**Escherichia coli Transcription elongation factor GreA (greA)**

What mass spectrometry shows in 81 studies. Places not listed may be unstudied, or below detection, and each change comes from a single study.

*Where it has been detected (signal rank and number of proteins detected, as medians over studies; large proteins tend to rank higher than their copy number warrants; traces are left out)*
  cultured cells (Escherichia coli with Escherichia virus T7); no. 290 of 2700 (1 study)
  cultured cells (Escherichia coli with Eggerthella lenta); no. 260 of 1300 (1 study)
  cultured cells (Escherichia coli with Escherichia phage hildybeyeler); no. 370 of 2400 (1 study)
  cultured cells; no. 320 of 1600 (70 studies, middle half 230 to 470)
  biofilm; no. 360 of 2100 (2 studies, 350 to 380)
  adhered cells; no. 300 of 1000 (1 study)
  cultured cells (Escherichia coli with Piromyces finnis); no. 730 of 1600 (1 study)
  SNU-C5 cells (Homo sapiens with Escherichia coli); no. 4400 of 9100 (1 study)

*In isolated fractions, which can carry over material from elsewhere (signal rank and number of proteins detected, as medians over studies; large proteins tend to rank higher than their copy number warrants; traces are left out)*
  cultured cells, 20S particles; no. 98 of 1100 (1 study)
  cultured cells, 30S ribosomal particles; no. 110 of 1000 (1 study)
  cultured cells, 50S ribosomal particles; no. 180 of 860 (1 study)
  culture medium (Escherichia phage lambda with Escherichia coli); no. 280 of 1500 (1 study)
  cultured cells, 40S particles; no. 280 of 1000 (1 study)
  cultured cells, insoluble fraction; no. 480 of 2000 (2 studies, 420 to 540)
  cultured cells, soluble fraction; no. 500 of 2100 (1 study)

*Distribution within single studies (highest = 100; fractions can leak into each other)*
  fractions of cultured cells: Tris-soluble fraction 100, Tris/Triton X-100-soluble fraction 4

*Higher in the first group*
  Escherichia coli K-12 cells growing in LB; 90 min outgrowth vs stationary phase (0 min): 2.5x (n=2)
  Escherichia coli K-12 MG1655 cells grown in Gutnick minimal medium and nitrogen-starved for 24 h; hfq deletion vs wild type: 1.5x (n=3)
  Escherichia coli ATCC 25922 cells grown in LB to early stationary phase; corramycin (0.125x MIC) vs DMSO: 1.8x (n=4)
  engineered formatotrophic Escherichia coli K4 strains; evolved K4Me1 vs K4e parental strain: 1.8x (n=3)
  engineered E. coli strain MX203 cultures; 0.05 mM IPTG vs no IPTG, phaB plasmid: 1.9x (n=3)
  human SNU-C5 colorectal cancer cells; EPEC-0 infection (2 h) vs uninfected: 3.7x (n=2)
  human SNU-C5 colorectal cancer cells; EPEC-1 infection (2 h) vs uninfected: 18x (n=2)
  human SNU-C5 colorectal cancer cells; EPEC-2 infection (2 h) vs uninfected: 14x (n=2)
  human SNU-C5 colorectal cancer cells; EPEC-1 TirAA infection (2 h) vs uninfected: 21x (n=2)

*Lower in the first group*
  Escherichia coli K-12 MG1655 cultures; 5x rnpA49 amplification vs rnpA49 parent, both at 40 C: 1.8x (n=2)

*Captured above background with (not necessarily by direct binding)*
  anti-FLAG pull-downs from Escherichia coli K12 lysate with TEV elution; RpoB-SPA pull-down vs untagged K12 mock pull-down: 16x (n=3, technical repeats)
  anti-FLAG pull-downs from formaldehyde-crosslinked Escherichia coli MG1655 cultures; RpoC-3xFLAG pull-down vs no-FLAG control pull-down: 29x (n=3)

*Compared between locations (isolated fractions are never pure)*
  Escherichia coli K-12 MG1655 cells grown in LB to early stationary phase; Tris/Triton X-100-soluble fraction vs Tris-soluble fraction: 15x lower (n=3)
  Escherichia coli cultured cells; outer membrane vesicles vs parent whole bacteria: 1.9x lower (n=3)